## Calpain-2 catalytic subunit (CAPN2), Felis catus

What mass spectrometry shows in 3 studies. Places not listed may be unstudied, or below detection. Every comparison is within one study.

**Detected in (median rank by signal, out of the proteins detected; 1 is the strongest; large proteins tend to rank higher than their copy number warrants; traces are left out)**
  blood serum; no. 110 of 1600 (1 study)
  renal cortex; no. 470 of 2600 (1 study)
  renal medulla; no. 530 of 2400 (1 study)
  connective tissue; no. 850 of 1800 (1 study)
  skeletal muscle; no. 1300 of 2100 (1 study)